Title: Transcriptional regulator, LysR family (PP_2833), Pseudomonas putida

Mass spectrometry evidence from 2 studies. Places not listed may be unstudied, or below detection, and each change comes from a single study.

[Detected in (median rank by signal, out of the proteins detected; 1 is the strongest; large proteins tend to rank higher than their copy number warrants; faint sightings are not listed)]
- cultured cells — #1300 of 2100 (1 study)

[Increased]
- gacA deletion vs parent strain, in engineered Pseudomonas putida KT2440 strain 2162 cells: 1.7× (n=4)

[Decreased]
- L-malate added to D-alanine vs D-alanine alone, in engineered Pseudomonas putida KT2440 strain grown in M9 minimal medium: 8.8× (n=3)